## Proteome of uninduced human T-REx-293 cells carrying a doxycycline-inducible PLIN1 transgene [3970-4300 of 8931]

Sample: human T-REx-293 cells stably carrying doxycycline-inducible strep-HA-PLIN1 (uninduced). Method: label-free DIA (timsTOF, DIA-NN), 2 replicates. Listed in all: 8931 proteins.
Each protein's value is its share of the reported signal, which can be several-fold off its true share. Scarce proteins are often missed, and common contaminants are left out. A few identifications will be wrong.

| Symbol | Protein | Amount (ppm) |
| --- | --- | --- |
| TRIM26 | Tripartite motif-containing protein 26 | 37 |
| RBIS | Ribosomal biogenesis factor | 37 |
| CCDC12 | Coiled-coil domain-containing protein 12 | 37 |
| GTF2H2C | General transcription factor IIH subunit 2-like protein | 37 |
| YIF1A | Protein YIF1A | 37 |
| PAK1 | Serine/threonine-protein kinase PAK 1 | 37 |
| TRAPPC5 | Trafficking protein particle complex subunit 5 | 37 |
| BIRC6 | Dual E2 ubiquitin-conjugating enzyme/E3 ubiquitin-protein ligase BIRC6 | 37 |
| HS2ST1 | Heparan sulfate 2-O-sulfotransferase 1 | 37 |
| KIF7 | Kinesin-like protein KIF7 | 37 |
| PML | Protein PML | 37 |
| ITPR2 | Inositol 1,4,5-trisphosphate-gated calcium channel ITPR2 | 37 |
| DROSHA | Ribonuclease 3 | 37 |
| XRN1 | 5'-3' exoribonuclease 1 | 37 |
| PRPH | Peripherin | 37 |
| NEMF | Ribosome quality control complex subunit NEMF | 37 |
| CNN2 | Calponin-2 | 37 |
| TBK1 | Serine/threonine-protein kinase TBK1 | 37 |
| NOTCH2 | Neurogenic locus notch homolog protein 2 | 37 |
| DPY19L3 | Protein C-mannosyl-transferase DPY19L3 | 37 |
| REPIN1 | DNA-binding protein REPIN1 | 37 |
| LACTB | Serine beta-lactamase-like protein LACTB, mitochondrial | 37 |
| PNISR | Arginine/serine-rich protein PNISR | 37 |
| DUS3L | tRNA-dihydrouridine(47) synthase [NAD(P)(+)]-like | 37 |
| FIBP | Acidic fibroblast growth factor intracellular-binding protein | 37 |
| COQ6 | Ubiquinone biosynthesis monooxygenase COQ6, mitochondrial | 37 |
| REXO2 | Oligoribonuclease, mitochondrial | 37 |
| SLC25A20 | Mitochondrial carnitine/acylcarnitine carrier protein | 37 |
| ACP2 | Lysosomal acid phosphatase | 37 |
| HAUS1 | HAUS augmin-like complex subunit 1 | 37 |
| TP53BP2 | Apoptosis-stimulating of p53 protein 2 | 37 |
| SLC25A12 | Electrogenic aspartate/glutamate antiporter SLC25A12, mitochondrial | 37 |
| MAN1B1 | Endoplasmic reticulum mannosyl-oligosaccharide 1,2-alpha-mannosidase | 37 |
| MTNAP1 | Mitochondrial nucleoid-associated protein 1 | 37 |
| HSCB | Iron-sulfur cluster co-chaperone protein HscB | 37 |
| DIP2B | Disco-interacting protein 2 homolog B | 37 |
| MFN1 | Mitofusin-1 | 37 |
| GPR180 | Integral membrane protein GPR180 | 37 |
| MAP2K3 | Dual specificity mitogen-activated protein kinase kinase 3 | 37 |
| NRDE2 | Nuclear exosome regulator NRDE2 | 37 |
| PRORP | Mitochondrial ribonuclease P catalytic subunit | 37 |
| MAU2 | MAU2 chromatid cohesion factor homolog | 37 |
| EXOC3 | Exocyst complex component 3 | 37 |
| PTPMT1 | Phosphatidylglycerophosphatase and protein-tyrosine phosphatase 1 | 37 |
| HACD2 | Very-long-chain (3R)-3-hydroxyacyl-CoA dehydratase 2 | 37 |
| PMVK | Phosphomevalonate kinase | 37 |
| PTPN9 | Tyrosine-protein phosphatase non-receptor type 9 | 37 |
| TSR3 | 18S rRNA aminocarboxypropyltransferase | 37 |
| CHD8 | Chromodomain-helicase-DNA-binding protein 8 | 37 |
| SPATS2L | SPATS2-like protein | 37 |
| GUF1 | Translation factor GUF1, mitochondrial | 37 |
| EXOC7 | Exocyst complex component 7 | 37 |
| CCDC25 | Coiled-coil domain-containing protein 25 | 37 |
| LXN | Latexin | 37 |
| TYSND1 | Peroxisomal leader peptide-processing protease | 37 |
| KMT2B | Histone-lysine N-methyltransferase 2B | 37 |
| MAP2K4 | Dual specificity mitogen-activated protein kinase kinase 4 | 37 |
| GDPD1 | Lysophospholipase D GDPD1 | 37 |
| SLC30A9 | Proton-coupled zinc antiporter SLC30A9, mitochondrial | 37 |
| NDUFAF7 | Protein arginine methyltransferase NDUFAF7, mitochondrial | 37 |
| MTIF2 | Translation initiation factor IF-2, mitochondrial | 37 |
| ICE1 | Little elongation complex subunit 1 | 37 |
| DUS2 | tRNA-dihydrouridine(20) synthase [NAD(P)+]-like | 37 |
| NSMCE2 | E3 SUMO-protein ligase NSE2 | 36 |
| DBI | Acyl-CoA-binding protein | 36 |
| GCC1 | GRIP and coiled-coil domain-containing protein 1 | 36 |
| CGGBP1 | CGG triplet repeat-binding protein 1 | 36 |
| ZNF384 | Zinc finger protein 384 | 36 |
| GPSM1 | G-protein-signaling modulator 1 | 36 |
| MAPK8IP3 | C-Jun-amino-terminal kinase-interacting protein 3 | 36 |
| VTI1A | Vesicle transport through interaction with t-SNAREs homolog 1A | 36 |
| RNGTT | mRNA-capping enzyme | 36 |
| ZEB2 | Zinc finger E-box-binding homeobox 2 | 36 |
| NOL8 | Nucleolar protein 8 | 36 |
| POMGNT2 | Protein O-linked-mannose beta-1,4-N-acetylglucosaminyltransferase 2 | 36 |
| STRN4 | Striatin-4 | 36 |
| MTERF4 | Transcription termination factor 4, mitochondrial | 36 |
| VPS35L | VPS35 endosomal protein-sorting factor-like | 36 |
| AIFM2 | Ferroptosis suppressor protein 1 | 36 |
| XIAP | E3 ubiquitin-protein ligase XIAP | 36 |
| DZIP1 | Cilium assembly protein DZIP1 | 36 |
| METTL21A | Protein N-lysine methyltransferase METTL21A | 36 |
| LSM5 | U6 snRNA-associated Sm-like protein LSm5 | 36 |
| RPS6KB1 | Ribosomal protein S6 kinase beta-1 | 36 |
| CHUK | Inhibitor of nuclear factor kappa-B kinase subunit alpha | 36 |
| TBC1D23 | TBC1 domain family member 23 | 36 |
| NUB1 | NEDD8 ultimate buster 1 | 36 |
| SPAG7 | Sperm-associated antigen 7 | 36 |
| DDX55 | ATP-dependent RNA helicase DDX55 | 36 |
| SGF29 | SAGA-associated factor 29 | 36 |
| FBXO28 | F-box only protein 28 | 36 |
| PHKA1 | Phosphorylase b kinase regulatory subunit alpha, skeletal muscle isoform | 36 |
| FAM32A | Protein FAM32A | 36 |
| CENPB | Major centromere autoantigen B | 36 |
| MPHOSPH8 | M-phase phosphoprotein 8 | 36 |
| FCHO2 | F-BAR domain only protein 2 | 36 |
| ACTR6 | Actin-related protein 6 | 36 |
| P4HTM | Transmembrane prolyl 4-hydroxylase | 36 |
| BRI3 | Membrane protein BRI3 | 36 |
| RABGAP1 | Rab GTPase-activating protein 1 | 36 |
| ATF7IP2 | Activating transcription factor 7-interacting protein 2 | 36 |
| CMSS1 | Protein CMSS1 | 36 |
| RPP38 | Ribonuclease P protein subunit p38 | 36 |
| GLTP | Glycolipid transfer protein | 36 |
| MED20 | Mediator of RNA polymerase II transcription subunit 20 | 36 |
| MARK3 | MAP/microtubule affinity-regulating kinase 3 | 36 |
| SEL1L | Protein sel-1 homolog 1 | 36 |
| NPC2 | NPC intracellular cholesterol transporter 2 | 36 |
| ARMCX3 | Armadillo repeat-containing X-linked protein 3 | 36 |
| ZNF592 | Zinc finger protein 592 | 36 |
| PLXNB2 | Plexin-B2 | 36 |
| NDUFAF1 | Complex I intermediate-associated protein 30, mitochondrial | 36 |
| ING5 | Inhibitor of growth protein 5 | 36 |
| RAB31 | Ras-related protein Rab-31 | 36 |
| ITSN1 | Intersectin-1 | 36 |
| GALNT3 | Polypeptide N-acetylgalactosaminyltransferase 3 | 36 |
| CASP2 | Caspase-2 | 36 |
| TAF12 | Transcription initiation factor TFIID subunit 12 | 36 |
| SCARB2 | Lysosome membrane protein 2 | 36 |
| CEP250 | Centrosome-associated protein CEP250 | 36 |
| DAXX | Death domain-associated protein 6 | 36 |
| USP47 | Ubiquitin carboxyl-terminal hydrolase 47 | 36 |
| MBOAT2 | Membrane-bound glycerophospholipid O-acyltransferase 2 | 36 |
| NSMCE1 | Non-structural maintenance of chromosomes element 1 homolog | 36 |
| NIBAN2 | Protein Niban 2 | 36 |
| PIGW | Glucosaminyl-phosphatidylinositol-acyltransferase PIGW | 36 |
| LMBR1 | Limb region 1 protein homolog | 36 |
| RPIA | Ribose-5-phosphate isomerase | 36 |
| TMUB1 | Transmembrane and ubiquitin-like domain-containing protein 1 | 36 |
| TMED8 | Protein TMED8 | 36 |
| TAOK2 | Serine/threonine-protein kinase TAO2 | 36 |
| ARMC8 | Armadillo repeat-containing protein 8 | 36 |
| IRAK1 | Interleukin-1 receptor-associated kinase 1 | 36 |
| CDC6 | Cell division control protein 6 homolog | 36 |
| BICD2 | Protein bicaudal D homolog 2 | 36 |
| NAA20 | N-alpha-acetyltransferase 20 | 36 |
| DGCR8 | Microprocessor complex subunit DGCR8 | 36 |
| URI1 | Unconventional prefoldin RPB5 interactor 1 | 36 |
| ATXN3 | Ataxin-3 | 36 |
| MTF2 | Metal-response element-binding transcription factor 2 | 35 |
| VPS28 | Vacuolar protein sorting-associated protein 28 homolog | 35 |
| PDK1 | [Pyruvate dehydrogenase (acetyl-transferring)] kinase isozyme 1, mitochondrial | 35 |
| RFX1 | MHC class II regulatory factor RFX1 | 35 |
| ALG2 | Alpha-1,3/1,6-mannosyltransferase ALG2 | 35 |
| CNOT6L | CCR4-NOT transcription complex subunit 6-like | 35 |
| GGA1 | ADP-ribosylation factor-binding protein GGA1 | 35 |
| C15orf40 | UPF0235 protein C15orf40 | 35 |
| VPS33B | Vacuolar protein sorting-associated protein 33B | 35 |
| AUH | Methylglutaconyl-CoA hydratase, mitochondrial | 35 |
| TJAP1 | Tight junction-associated protein 1 | 35 |
| UBE4B | Ubiquitin conjugation factor E4 B | 35 |
| NRF1 | Nuclear respiratory factor 1 | 35 |
| TBC1D17 | TBC1 domain family member 17 | 35 |
| EPN1 | Epsin-1 | 35 |
| KCTD15 | BTB/POZ domain-containing protein KCTD15 | 35 |
| UBAC2 | Ubiquitin-associated domain-containing protein 2 | 35 |
| NUBPL | Iron-sulfur cluster transfer protein NUBPL | 35 |
| TASOR | Protein TASOR | 35 |
| TDRKH | Tudor and KH domain-containing protein | 35 |
| FPGS | Folylpolyglutamate synthase, mitochondrial | 35 |
| CDC26 | Anaphase-promoting complex subunit CDC26 | 35 |
| SLC25A14 | Brain mitochondrial carrier protein 1 | 35 |
| SENP6 | Sentrin-specific protease 6 | 35 |
| CARNMT1 | Carnosine N-methyltransferase | 35 |
| XPA | DNA repair protein complementing XP-A cells | 35 |
| ECE1 | Endothelin-converting enzyme 1 | 35 |
| SGSH | N-sulphoglucosamine sulphohydrolase | 35 |
| TBCC | Tubulin-specific chaperone C | 35 |
| PRKAA2 | 5'-AMP-activated protein kinase catalytic subunit alpha-2 | 35 |
| TACC1 | Transforming acidic coiled-coil-containing protein 1 | 35 |
| ARHGAP26 | Rho GTPase-activating protein 26 | 35 |
| ZCCHC3 | Zinc finger CCHC domain-containing protein 3 | 35 |
| NEXN | Nexilin | 35 |
| TRIQK | Triple QxxK/R motif-containing protein | 35 |
| RBBP9 | Serine hydrolase RBBP9 | 35 |
| CENPH | Centromere protein H | 35 |
| PTP4A2 | Protein tyrosine phosphatase type IVA 2 | 35 |
| RRAGB/RRAGA | Ras-related GTP-binding protein B | 35 |
| LRRC1 | Leucine-rich repeat-containing protein 1 | 35 |
| TBC1D31 | TBC1 domain family member 31 | 35 |
| CASP7 | Caspase-7 | 35 |
| CCNY | Cyclin-Y | 35 |
| MIOS | GATOR2 complex protein MIOS | 35 |
| COG6 | Conserved oligomeric Golgi complex subunit 6 | 35 |
| MOCS3 | Adenylyltransferase and sulfurtransferase MOCS3 | 35 |
| NDUFB8 | NADH dehydrogenase [ubiquinone] 1 beta subcomplex subunit 8, mitochondrial | 35 |
| SEC61A2 | Protein transport protein Sec61 subunit alpha isoform 2 | 35 |
| NUDCD3 | NudC domain-containing protein 3 | 35 |
| ARFIP2 | Arfaptin-2 | 35 |
| SDC1 | Syndecan-1 | 35 |
| TMEM209 | Transmembrane protein 209 | 35 |
| PPP1R14B | Protein phosphatase 1 regulatory subunit 14B | 35 |
| NUMB | Protein numb homolog | 35 |
| AMBRA1 | Activating molecule in BECN1-regulated autophagy protein 1 | 35 |
| LYPLA2 | Acyl-protein thioesterase 2 | 35 |
| TRPT1 | tRNA 2'-phosphotransferase 1 | 35 |
| CENPI | Centromere protein I | 35 |
| TRIT1 | tRNA dimethylallyltransferase | 35 |
| TARBP2 | RISC-loading complex subunit TARBP2 | 35 |
| MBLAC2 | Acyl-coenzyme A thioesterase MBLAC2 | 35 |
| REEP4 | Receptor expression-enhancing protein 4 | 35 |
| N4BP3 | NEDD4-binding protein 3 | 35 |
| GATA6 | Transcription factor GATA-6 | 35 |
| RTKN | Rhotekin | 35 |
| CAP2 | Adenylyl cyclase-associated protein 2 | 35 |
| SPC25 | Kinetochore protein Spc25 | 35 |
| SRFBP1 | Serum response factor-binding protein 1 | 35 |
| TCP10L | T-complex protein 10A homolog 1 | 35 |
| RPAP2 | Putative RNA polymerase II subunit B1 CTD phosphatase RPAP2 | 35 |
| SETD7 | Histone-lysine N-methyltransferase SETD7 | 35 |
| PATL1 | Protein PAT1 homolog 1 | 35 |
| GLIPR2 | Golgi-associated plant pathogenesis-related protein 1 | 35 |
| FTSJ1 | tRNA (cytidine(32)/guanosine(34)-2'-O)-methyltransferase | 35 |
| SZRD1 | SUZ RNA-binding domain-containing | 35 |
| GPRIN1 | G protein-regulated inducer of neurite outgrowth 1 | 35 |
| DCTN6 | Dynactin subunit 6 | 35 |
| VAC14 | Protein VAC14 homolog | 34 |
| COMMD10 | COMM domain-containing protein 10 | 34 |
| UBE2Q1 | Ubiquitin-conjugating enzyme E2 Q1 | 34 |
| METTL3 | N(6)-adenosine-methyltransferase catalytic subunit METTL3 | 34 |
| MAGED2 | Melanoma-associated antigen D2 | 34 |
| RPTOR | Regulatory-associated protein of mTOR | 34 |
| PRKCD | Protein kinase C delta type | 34 |
| CERS6 | Ceramide synthase 6 | 34 |
| COX7C | Cytochrome c oxidase subunit 7C, mitochondrial | 34 |
| ATG13 | Autophagy-related protein 13 | 34 |
| POU2F1 | POU domain, class 2, transcription factor 1 | 34 |
| SMG8 | Nonsense-mediated mRNA decay factor SMG8 | 34 |
| BAIAP2 | BAR/IMD domain-containing adapter protein 2 | 34 |
| NIBAN1 | Protein Niban 1 | 34 |
| PLCB3 | 1-phosphatidylinositol 4,5-bisphosphate phosphodiesterase beta-3 | 34 |
| NLRX1 | NLR family member X1 | 34 |
| XRCC3 | DNA repair protein XRCC3 | 34 |
| ABLIM1 | Actin-binding LIM protein 1 | 34 |
| CHD3 | Chromodomain-helicase-DNA-binding protein 3 | 34 |
| ZNF281 | Zinc finger protein 281 | 34 |
| NCBP2AS2 | Protein NCBP2AS2 | 34 |
| LENG8 | Leukocyte receptor cluster member 8 | 34 |
| LRRC8A | Volume-regulated anion channel subunit LRRC8A | 34 |
| DESI2 | Deubiquitinase DESI2 | 34 |
| MTFR1 | Mitochondrial fission regulator 1 | 34 |
| CENPE | Centromere-associated protein E | 34 |
| BMP2K | BMP-2-inducible protein kinase | 34 |
| SYNGR1 | Synaptogyrin-1 | 34 |
| FASTKD3 | FAST kinase domain-containing protein 3, mitochondrial | 34 |
| NSRP1 | Nuclear speckle splicing regulatory protein 1 | 34 |
| AGAP3 | Arf-GAP with GTPase, ANK repeat and PH domain-containing protein 3 | 34 |
| STOM | Stomatin | 34 |
| RNF214 | RING finger protein 214 | 34 |
| DIRAS1 | GTP-binding protein Di-Ras1 | 34 |
| ZNF768 | Zinc finger protein 768 | 34 |
| ROCK1 | Rho-associated protein kinase 1 | 34 |
| ANKRD28 | Serine/threonine-protein phosphatase 6 regulatory ankyrin repeat subunit A | 34 |
| FUNDC1 | FUN14 domain-containing protein 1 | 34 |
| RIC8A | Chaperone Ric-8A | 34 |
| RSBN1L | Lysine-specific demethylase RSBN1L | 34 |
| DAP | Death-associated protein 1 | 34 |
| GNB4 | Guanine nucleotide-binding protein subunit beta-4 | 34 |
| LIMD2 | LIM domain-containing protein 2 | 34 |
| MRPS18C | Small ribosomal subunit protein bS18m | 34 |
| FYTTD1 | UAP56-interacting factor | 34 |
| HSPA2 | Heat shock-related 70 kDa protein 2 | 34 |
| SMAP2 | Stromal membrane-associated protein 2 | 34 |
| C19orf53 | Leydig cell tumor 10 kDa protein homolog | 34 |
| COX16 | Cytochrome c oxidase assembly protein COX16 homolog, mitochondrial | 34 |
| FNBP1 | Formin-binding protein 1 | 34 |
| TRAF2 | TNF receptor-associated factor 2 | 34 |
| ODR4 | Protein odr-4 homolog | 34 |
| UXT | Protein UXT | 34 |
| PRNP | Major prion protein | 34 |
| GAN | Gigaxonin | 34 |
| ATR | Serine/threonine-protein kinase ATR | 34 |
| GMPR2 | GMP reductase 2 | 34 |
| DIAPH3 | Protein diaphanous homolog 3 | 34 |
| BUD13 | BUD13 homolog | 34 |
| MAP3K4 | Mitogen-activated protein kinase kinase kinase 4 | 34 |
| PIP4K2A | Phosphatidylinositol 5-phosphate 4-kinase type-2 alpha | 34 |
| OSBPL11 | Oxysterol-binding protein-related protein 11 | 34 |
| TNIK | TRAF2 and NCK-interacting protein kinase | 34 |
| WLS | Protein wntless homolog | 34 |
| DCAF11 | DDB1- and CUL4-associated factor 11 | 34 |
| PIK3R2 | Phosphatidylinositol 3-kinase regulatory subunit beta | 34 |
| POLR2L | DNA-directed RNA polymerases I, II, and III subunit RPABC5 | 34 |
| DHRS4 | Dehydrogenase/reductase SDR family member 4 | 34 |
| WASH6P | WAS protein family homolog 6 | 34 |
| MEGF8 | Multiple epidermal growth factor-like domains protein 8 | 34 |
| NFYA | Nuclear transcription factor Y subunit alpha | 34 |
| USP8 | Ubiquitin carboxyl-terminal hydrolase 8 | 34 |
| SPATA33 | Spermatogenesis-associated protein 33 | 34 |
| DBR1 | Lariat debranching enzyme | 34 |
| CEP55 | Centrosomal protein of 55 kDa | 34 |
| ACBD7 | Acyl-CoA-binding domain-containing protein 7 | 34 |
| XPO6 | Exportin-6 | 34 |
| PRR12 | Proline-rich protein 12 | 33 |
| PAAF1 | Proteasomal ATPase-associated factor 1 | 33 |
| ZC3H4 | Zinc finger CCCH domain-containing protein 4 | 33 |
| GNB2 | Guanine nucleotide-binding protein G(I)/G(S)/G(T) subunit beta-2 | 33 |
| CST3 | Cystatin-C | 33 |
| FOXK2 | Forkhead box protein K2 | 33 |
| SLC12A7 | Solute carrier family 12 member 7 | 33 |
| MPV17L2 | Mpv17-like protein 2 | 33 |
| GPATCH1 | G patch domain-containing protein 1 | 33 |
| IFRD1 | Interferon-related developmental regulator 1 | 33 |
| DAG1 | Dystroglycan 1 | 33 |
| SPTY2D1 | Protein SPT2 homolog | 33 |
| HPCAL1 | Hippocalcin-like protein 1 | 33 |
| INTS13 | Integrator complex subunit 13 | 33 |
| ATP2B4 | Plasma membrane calcium-transporting ATPase 4 | 33 |
| RNF114 | E3 ubiquitin-protein ligase RNF114 | 33 |
| NHERF2 | Na(+)/H(+) exchange regulatory cofactor NHE-RF2 | 33 |
| SP1 | Transcription factor Sp1 | 33 |
| APAF1 | Apoptotic protease-activating factor 1 | 33 |
| HOOK1 | Protein Hook homolog 1 | 33 |
| SLC6A15 | Sodium-dependent neutral amino acid transporter B(0)AT2 | 33 |
| ZMYND8 | MYND-type zinc finger-containing chromatin reader ZMYND8 | 33 |
| SUN2 | SUN domain-containing protein 2 | 33 |
| ADD2 | Beta-adducin | 33 |
| MTA3 | Metastasis-associated protein MTA3 | 33 |
| CDC42BPA | Serine/threonine-protein kinase MRCK alpha | 33 |
| SERINC1 | Serine incorporator 1 | 33 |
| WASHC2A/WASHC2C | WASH complex subunit 2A | 33 |
| TNKS1BP1 | 182 kDa tankyrase-1-binding protein | 33 |
| SLC38A9 | Neutral amino acid transporter 9 | 33 |
| WBP4 | WW domain-binding protein 4 | 33 |
| DMAC1 | Distal membrane-arm assembly complex protein 1 | 33 |
| MLLT1 | Protein ENL | 33 |
| GUCY1B1 | Guanylate cyclase soluble subunit beta-1 | 33 |
| ISOC2 | Isochorismatase domain-containing protein 2 | 33 |
| ANK2 | Ankyrin-2 | 33 |
| TSPAN4 | Tetraspanin-4 | 33 |
| TBP | TATA-box-binding protein | 33 |